## grb2b, Growth factor receptor-bound protein 2 in Danio rerio

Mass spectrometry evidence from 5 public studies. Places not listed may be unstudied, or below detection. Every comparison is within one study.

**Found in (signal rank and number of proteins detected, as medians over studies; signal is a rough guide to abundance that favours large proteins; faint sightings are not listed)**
- ventricle | #1900 of 5000 (1 study)
- atrium | #2100 of 5300 (1 study)
- sperm | #2000 of 4700 (1 study)
- embryo | #1900 of 3800 (1 study)
- PAC2 cells | #3200 of 6400 (1 study)
- larval trunk | #3300 of 5700 (1 study)